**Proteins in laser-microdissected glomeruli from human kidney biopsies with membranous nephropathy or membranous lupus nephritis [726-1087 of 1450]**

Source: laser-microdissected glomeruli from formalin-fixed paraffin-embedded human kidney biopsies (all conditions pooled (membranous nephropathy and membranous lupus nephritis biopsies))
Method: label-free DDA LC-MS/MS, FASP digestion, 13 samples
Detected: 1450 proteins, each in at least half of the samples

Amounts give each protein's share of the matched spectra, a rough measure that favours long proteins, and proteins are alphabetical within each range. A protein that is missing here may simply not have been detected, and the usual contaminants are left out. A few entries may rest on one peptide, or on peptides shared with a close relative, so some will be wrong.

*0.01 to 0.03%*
A1BG (Alpha-1B-glycoprotein); ACAA2 (3-ketoacyl-CoA thiolase, mitochondrial); ACADM (Medium-chain specific acyl-CoA dehydrogenase, mitochondrial); ACBD3 (Golgi resident protein GCP60); ACSL1 (Long-chain-fatty-acid--CoA ligase 1); ACTG1 (Actin, cytoplasmic 2); ACTR1A (Alpha-centractin); ACTR1B (Beta-centractin).
ACY1 (Aminoacylase-1); ADIRF (Adipogenesis regulatory factor); AHSG (Alpha-2-HS-glycoprotein); AIF1 (Allograft inflammatory factor 1); AIFM1 (Apoptosis-inducing factor 1, mitochondrial); AK2 (Adenylate kinase 2, mitochondrial); AKR7A2 (Aflatoxin B1 aldehyde reductase member 2); ALDH4A1 (Delta-1-pyrroline-5-carboxylate dehydrogenase, mitochondrial).
ALMS1 (Centrosome-associated protein ALMS1); ALYREF (THO complex subunit 4); AP1M1 (AP-1 complex subunit mu-1); AP2A2 (AP-2 complex subunit alpha-2); APEX1 (DNA repair nuclease/redox regulator APEX1); APOC1 (Apolipoprotein C-I); APOC3 (Apolipoprotein C-III); APPL1 (DCC-interacting protein 13-alpha).
APRT (Adenine phosphoribosyltransferase); ARCN1 (Coatomer subunit delta); ARG1 (Arginase-1); ARHGDIB (Rho GDP-dissociation inhibitor 2); ARL6IP5 (PRA1 family protein 3); ARL8B (ADP-ribosylation factor-like protein 8B); ATIC (Bifunctional purine biosynthesis protein ATIC); ATP5F1D (ATP synthase F(1) complex subunit delta, mitochondrial).
ATP5MG (ATP synthase F(0) complex subunit g, mitochondrial); ATP5PB (ATP synthase peripheral stalk subunit b, mitochondrial); ATP5PD (ATP synthase peripheral stalk subunit d, mitochondrial); ATP5PO (ATP synthase peripheral stalk subunit OSCP, mitochondrial); ATP6V1E1 (V-type proton ATPase subunit E 1); ATP6V1G1 (V-type proton ATPase subunit G 1); B2M (Beta-2-microglobulin); BLMH (Bleomycin hydrolase).
BLVRA (Biliverdin reductase A); BST2 (Bone marrow stromal antigen 2); C11orf54 (Ester hydrolase C11orf54); C1R (Complement C1r subcomponent); CACNG6 (Voltage-dependent calcium channel gamma-6 subunit); CALU (Calumenin); CD151 (CD151 antigen); CD34 (Hematopoietic progenitor cell antigen CD34).
CD59 (CD59 glycoprotein); CD74 (HLA class II histocompatibility antigen gamma chain); CD99 (CD99 antigen); CDC42BPB (Serine/threonine-protein kinase MRCK beta); CDH13 (Cadherin-13); CDS2 (Phosphatidate cytidylyltransferase 2); CFB (Complement factor B); CHCHD3 (MICOS complex subunit MIC19).
CHMP1A (Charged multivesicular body protein 1a); CHMP4B (Charged multivesicular body protein 4b); CIRBP (Cold-inducible RNA-binding protein); CLINT1 (Clathrin interactor 1); CLPTM1 (Putative lipid scramblase CLPTM1); CLTA (Clathrin light chain A); CLTB (Clathrin light chain B); CNN2 (Calponin-2).
CNP (2',3'-cyclic-nucleotide 3'-phosphodiesterase); COPB1 (Coatomer subunit beta); CORO1A (Coronin-1A); CORO1C (Coronin); CORO2B (Coronin-2B); COTL1 (Coactosin-like protein); CPNE8 (Copine-8); CPT1A (Carnitine O-palmitoyltransferase 1, liver isoform).
CRIP1 (Cysteine-rich protein 1); CRK (Adapter molecule crk); CROCC (Rootletin); CSTB (Cystatin-B); CTNNB1 (Catenin beta-1); CTSB (Cathepsin B); CTSZ (Cathepsin Z); CUL3 (Cullin-3).
CYB5A (Cytochrome b5); CYB5B (Cytochrome b5 type B); CYB5R1 (NADH-cytochrome b5 reductase 1); DAD1 (Dolichyl-diphosphooligosaccharide--protein glycosyltransferase subunit DAD1); DCTN3 (Dynactin subunit 3); DCXR (L-xylulose reductase); DDB1 (DNA damage-binding protein 1); DDX3X (ATP-dependent RNA helicase DDX3X).
DECR1 (2,4-dienoyl-CoA reductase [(3E)-enoyl-CoA-producing], mitochondrial); DES (Desmin); DHX15 (ATP-dependent RNA helicase DHX15); DLAT (Dihydrolipoyllysine-residue acetyltransferase component of pyruvate dehydrogenase complex, mitochondrial); DLD (Dihydrolipoyl dehydrogenase, mitochondrial); DNM1L (Dynamin-1-like protein); DST (Dystonin); DTD1 (D-aminoacyl-tRNA deacylase 1).
DUSP3 (Dual specificity protein phosphatase 3); DYNC1I2 (Cytoplasmic dynein 1 intermediate chain 2); DYNC1LI2 (Cytoplasmic dynein 1 light intermediate chain 2); DZIP1 (Cilium assembly protein DZIP1); EDF1 (Endothelial differentiation-related factor 1); EEF1B2 (Elongation factor 1-beta); EIF2S1 (Eukaryotic translation initiation factor 2 subunit 1); EIF3A (Eukaryotic translation initiation factor 3 subunit A).
EIF3CL/EIF3C (Eukaryotic translation initiation factor 3 subunit C-like protein); EIF3F (Eukaryotic translation initiation factor 3 subunit F); EIF4A3 (Eukaryotic initiation factor 4A-III); EIF5A (Eukaryotic translation initiation factor 5A-1); ELAVL1 (ELAV-like protein 1); EMD (Emerin); EML1 (Echinoderm microtubule-associated protein-like 1); EML4 (Echinoderm microtubule-associated protein-like 4).
EPB41L2 (Band 4.1-like protein 2); EPB41L5 (Band 4.1-like protein 5); EPS15L1 (Epidermal growth factor receptor substrate 15-like 1); ESD (S-formylglutathione hydrolase); ESYT2 (Extended synaptotagmin-2); ETHE1 (Persulfide dioxygenase ETHE1, mitochondrial); EWSR1 (RNA-binding protein EWS); EXOC4 (Exocyst complex component 4).
FABP3 (Fatty acid-binding protein, heart); FAM120A (Constitutive coactivator of PPAR-gamma-like protein 1); FBLN5 (Fibulin-5); FGL1 (Fibrinogen-like protein 1); FH (Fumarate hydratase, mitochondrial); FHL3 (Four and a half LIM domains protein 3); FIS1 (Mitochondrial fission 1 protein); FLNC (Filamin-C).
FNBP1L (Formin-binding protein 1-like); FXR1/FXR2 (RNA-binding protein FXR1); G3BP2 (Ras GTPase-activating protein-binding protein 2); GC (Vitamin D-binding protein); GIMAP4 (GTPase IMAP family member 4); GLO1 (Lactoylglutathione lyase); GLOD4 (Glyoxalase domain-containing protein 4); GMFB (Glia maturation factor beta).
GNA13 (Guanine nucleotide-binding protein subunit alpha-13); GOLIM4 (Golgi integral membrane protein 4); GPD1 (Glycerol-3-phosphate dehydrogenase [NAD(+)], cytoplasmic); GPD1L (Glycerol-3-phosphate dehydrogenase 1-like protein); GPRIN3 (G protein-regulated inducer of neurite outgrowth 3); GPX3 (Glutathione peroxidase 3); GSDMA (Gasdermin-A); H1-10 (Histone H1.10).
H2AZ1/H2AZ2 (Histone H2A.Z); HAGH (Hydroxyacylglutathione hydrolase, mitochondrial); HBG1/HBG2 (Hemoglobin subunit gamma-1); HIP1/HIP1R (Huntingtin-interacting protein 1); HLA-DRB1 (HLA class II histocompatibility antigen, DRB1 beta chain); HLA-G (HLA class I histocompatibility antigen, alpha chain G); HMGB2 (High mobility group protein B2); HNRNPF (Heterogeneous nuclear ribonucleoprotein F).
HNRNPR/SYNCRIP (Heterogeneous nuclear ribonucleoprotein R); HNRNPUL2 (Heterogeneous nuclear ribonucleoprotein U-like protein 2); HOOK3 (Protein Hook homolog 3); HSD17B12 (Very-long-chain 3-oxoacyl-CoA reductase); HSPA12B (Heat shock 70 kDa protein 12B); IFIT1 (Antiviral innate immune response effector IFIT1); IGFBP7 (Insulin-like growth factor-binding protein 7); IGHV1-18 (Immunoglobulin heavy variable 1-18).
IGHV6-1 (Immunoglobulin heavy variable 6-1); IGKV2-28/IGKV2D-29/IGKV2D-30/… (Immunoglobulin kappa variable 2-28); IGKV3-7 (Probable non-functional immunoglobulin kappa variable 3-7); IGKV3D-11/IGKV3-11 (Immunoglobulin kappa variable 3D-11); IGLV3-16 (Immunoglobulin lambda variable 3-16); IGLV3-9/IGLV3-21 (Immunoglobulin lambda variable 3-9); ISG15 (Ubiquitin-like protein ISG15); ITGA8 (Integrin alpha-8).
ITGB5 (Integrin beta-5); ITIH1 (Inter-alpha-trypsin inhibitor heavy chain H1); ITIH5 (Inter-alpha-trypsin inhibitor heavy chain H5); IVD (Isovaleryl-CoA dehydrogenase, mitochondrial); JCHAIN (Immunoglobulin J chain); KANK2 (KN motif and ankyrin repeat domain-containing protein 2); KHDRBS1 (KH domain-containing, RNA-binding, signal transduction-associated protein 1); KNG1 (Kininogen-1).
KRT19 (Keratin, type I cytoskeletal 19); KRT8 (Keratin, type II cytoskeletal 8); LAMP2 (Lysosome-associated membrane glycoprotein 2); LEMD2 (LEM domain-containing protein 2); LGALS3 (Galectin-3); LIN7C (Protein lin-7 homolog C); LMAN1 (Protein ERGIC-53); LMNB1 (Lamin-B1).
LPA (Apolipoprotein(a)); LRPPRC (Leucine-rich PPR motif-containing protein, mitochondrial); LRRC47 (Leucine-rich repeat-containing protein 47); LTA4H (Leukotriene A-4 hydrolase); MAP1S (Microtubule-associated protein 1S); MARS1 (Methionine--tRNA ligase, cytoplasmic); MATR3 (Matrin-3); MAVS (Mitochondrial antiviral-signaling protein).
MFGE8 (Lactadherin); MMRN2 (Multimerin-2); MRC2 (C-type mannose receptor 2); MTHFD1 (C-1-tetrahydrofolate synthase, cytoplasmic); MYADM (Myeloid-associated differentiation marker); NACA (Nascent polypeptide-associated complex subunit alpha, muscle-specific form); NAPA (Alpha-soluble NSF attachment protein); NCCRP1 (F-box only protein 50).
NDUFA13 (NADH dehydrogenase [ubiquinone] 1 alpha subcomplex subunit 13); NDUFV1 (NADH dehydrogenase [ubiquinone] flavoprotein 1, mitochondrial); NIBAN2 (Protein Niban 2); NNT (NAD(P) transhydrogenase, mitochondrial); NQO1 (NAD(P)H dehydrogenase [quinone] 1); NSF (Vesicle-fusing ATPase); NSFL1C (NSFL1 cofactor p47); NT5E (5'-nucleotidase).
NUDC (Nuclear migration protein nudC); OLA1 (Obg-like ATPase 1); ORM1 (Alpha-1-acid glycoprotein 1); OXSR1 (Serine/threonine-protein kinase OSR1); PAFAH1B1 (Platelet-activating factor acetylhydrolase IB subunit beta); PAFAH1B2 (Platelet-activating factor acetylhydrolase IB subunit alpha2); PAPLN (Papilin); PCLO (Protein piccolo).
PDCD6 (Programmed cell death protein 6); PDHA1 (Pyruvate dehydrogenase E1 component subunit alpha, somatic form, mitochondrial); PEA15 (Astrocytic phosphoprotein PEA-15); PEPD (Xaa-Pro dipeptidase); PFN2 (Profilin); PGM1 (Phosphoglucomutase-1); PGRMC1 (Membrane-associated progesterone receptor component 1); PGRMC2 (Membrane-associated progesterone receptor component 2).
PLAA (Phospholipase A-2-activating protein); PLD3 (5'-3' exonuclease PLD3); PLP2 (Proteolipid protein 2); PLPP3 (Phospholipid phosphatase 3); PPP1CA (Serine/threonine-protein phosphatase PP1-alpha catalytic subunit); PPP1R12A (Protein phosphatase 1 regulatory subunit 12A); PPP1R12C (Protein phosphatase 1 regulatory subunit 12C); PPP1R7 (Protein phosphatase 1 regulatory subunit 7).
PPP2CB/PPP2CA (Serine/threonine-protein phosphatase 2A catalytic subunit beta isoform); PRKAR1A (cAMP-dependent protein kinase type I-alpha regulatory subunit); PRX (Periaxin); PSMA1 (Proteasome subunit alpha type-1); PSMA4 (Proteasome subunit alpha type-4); PSMA6 (Proteasome subunit alpha type-6); PSMB3 (Proteasome subunit beta type-3); PSMB5 (Proteasome subunit beta type-5).
PSMB6 (Proteasome subunit beta type-6); PSMC1 (26S proteasome regulatory subunit 4); PSMD13 (26S proteasome non-ATPase regulatory subunit 13); PSMD14 (26S proteasome non-ATPase regulatory subunit 14); PSMD3 (26S proteasome non-ATPase regulatory subunit 3); PTMA (Prothymosin alpha); PTPA (Serine/threonine-protein phosphatase 2A activator); PXDN (Peroxidasin homolog).
RAB11FIP5 (Rab11 family-interacting protein 5); RAB18 (Ras-related protein Rab-18); RAB7B (Ras-related protein Rab-7b); RALA (Ras-related protein Ral-A); RALY (RNA-binding protein Raly); RARS1 (Arginine--tRNA ligase, cytoplasmic); RASIP1 (Ras-interacting protein 1); RBPMS (RNA-binding protein with multiple splicing).
RELA (RELA protein); RNPEP (Aminopeptidase B); RPL22 (Large ribosomal subunit protein eL22); RPL31 (Large ribosomal subunit protein eL31); RPL34 (Large ribosomal subunit protein eL34); RPL35 (Large ribosomal subunit protein uL29); RPL35A (Large ribosomal subunit protein eL33); RPL36 (Large ribosomal subunit protein eL36).
RPS11 (Small ribosomal subunit protein uS17); RPS12 (Small ribosomal subunit protein eS12); RPS15A (Small ribosomal subunit protein uS8); RPS17 (Small ribosomal subunit protein eS17); RPS26 (Small ribosomal subunit protein eS26); RPS3A (Small ribosomal subunit protein eS1); RPS7 (Small ribosomal subunit protein eS7); RRAS2 (Ras-related protein R-Ras2).
RTN3 (Reticulon-3); RTRAF (RNA transcription, translation and transport factor protein); RUVBL1 (RuvB-like 1); RUVBL2 (RuvB-like 2); S100A14 (Protein S100-A14); S100A16 (Protein S100-A16); SAA4 (Serum amyloid A-4 protein); SAE1 (SUMO-activating enzyme subunit 1).
SAMHD1 (Deoxynucleoside triphosphate triphosphohydrolase SAMHD1); SAR1A (Small COPII coat GTPase SAR1A); SARS1 (Serine--tRNA ligase, cytoplasmic); SBDS (Ribosome maturation protein SBDS); SBSPON (Somatomedin-B and thrombospondin type-1 domain-containing protein); SDHA (Succinate dehydrogenase [ubiquinone] flavoprotein subunit, mitochondrial); SEC24C (Protein transport protein Sec24C); SEPTIN10 (Septin-10).
SEPTIN8 (Septin-8); SERPINF2 (Alpha-2-antiplasmin); SF3A1 (Splicing factor 3A subunit 1); SF3B1 (Splicing factor 3B subunit 1); SF3B2 (Splicing factor 3B subunit 2); SFN (14-3-3 protein sigma); SFXN3 (Sideroflexin-3); SH3BGRL (Adapter SH3BGRL).
SH3BGRL2 (SH3 domain-binding glutamic acid-rich-like protein 2); SH3GLB1 (Endophilin-B1); SLC25A24 (Mitochondrial adenyl nucleotide antiporter SLC25A24); SLC6A16 (Orphan sodium- and chloride-dependent neurotransmitter transporter NTT5); SLIT1 (Slit homolog 1 protein); SMC1A (Structural maintenance of chromosomes protein 1A); SNRPD1 (Small nuclear ribonucleoprotein Sm D1); SNRPD2 (Small nuclear ribonucleoprotein Sm D2).
SNTB2 (Beta-2-syntrophin); SNU13 (NHP2-like protein 1); SNX12 (Sorting nexin-12); SNX18 (Sorting nexin-18); SOD1 (Superoxide dismutase [Cu-Zn]); SOD2 (Superoxide dismutase [Mn], mitochondrial); SOD3 (Extracellular superoxide dismutase [Cu-Zn]); SPEN (Msx2-interacting protein).
SRI (Sorcin); SRSF2 (Serine/arginine-rich splicing factor 2); SRSF7 (Serine/arginine-rich splicing factor 7); SSB (Lupus La protein); STX12 (Syntaxin-12); STX7 (Syntaxin-7); STXBP1 (Syntaxin-binding protein 1); SUB1 (Activated RNA polymerase II transcriptional coactivator p15).
SULT1A1/SULT1A2 (Sulfotransferase 1A1); SUN1 (SUN domain-containing protein 1); SUN2 (SUN domain-containing protein 2); SYCP1 (Synaptonemal complex protein 1); SYNE2 (Nesprin-2); SYNPO2 (Synaptopodin-2); SYPL1 (Synaptophysin-like protein 1); TARDBP (TAR DNA-binding protein 43).
TBCA (Tubulin-specific chaperone A); TBCB (Tubulin-folding cofactor B); THAP5 (THAP domain-containing protein 5); THBS1 (Thrombospondin-1); TJP2 (Tight junction protein 2); TMED9 (Transmembrane emp24 domain-containing protein 9); TMEM109 (Voltage-gated monoatomic cation channel TMEM109); TMEM43 (Transmembrane protein 43).
TMOD1 (Tropomodulin-1); TMSB4X (Thymosin beta-4); TMX4 (Thioredoxin-related transmembrane protein 4); TNPO1 (Transportin-1); TOLLIP (Toll-interacting protein); TOR1AIP1 (Torsin-1A-interacting protein 1); TPD52 (Tumor protein D52); TPT1 (Translationally-controlled tumor protein).
TRIM25 (E3 ubiquitin/ISG15 ligase TRIM25); TSN (Translin); TUBB3 (Tubulin beta-3 chain); TYMP (Thymidine phosphorylase); UBA2 (SUMO-activating enzyme subunit 2); UBQLN2 (Ubiquilin-2); UCHL1 (Ubiquitin carboxyl-terminal hydrolase isozyme L1); UGGT1 (UDP-glucose:glycoprotein glucosyltransferase 1).
USP14 (Ubiquitin carboxyl-terminal hydrolase 14); USP9X (Ubiquitin carboxyl-terminal hydrolase 9X); UTS2 (Urotensin-2); VAPA (Vesicle-associated membrane protein-associated protein A); VAPB (Vesicle-associated membrane protein-associated protein B/C); VASP (Vasodilator-stimulated phosphoprotein); VCPIP1 (Deubiquitinating protein VCPIP1); WASL (Actin nucleation-promoting factor WASL).
XDH (Xanthine dehydrogenase/oxidase); XPO1 (Exportin-1).